**PF3D7_1205900 – DUF726-domain-containing protein, Plasmodium falciparum**

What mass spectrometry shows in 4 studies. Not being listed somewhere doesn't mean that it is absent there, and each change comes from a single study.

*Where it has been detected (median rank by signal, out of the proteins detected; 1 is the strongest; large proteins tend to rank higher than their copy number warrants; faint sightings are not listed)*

cultured cells — rank 1400 of 3800 (2 studies, 1400 to 1500)
asexual blood stage (Plasmodium falciparum with Homo sapiens) — rank 2000 of 5900 (1 study)
stage V gametocytes — rank 1400 of 2300 (1 study)
gametocytes — rank 2200 of 4300 (1 study)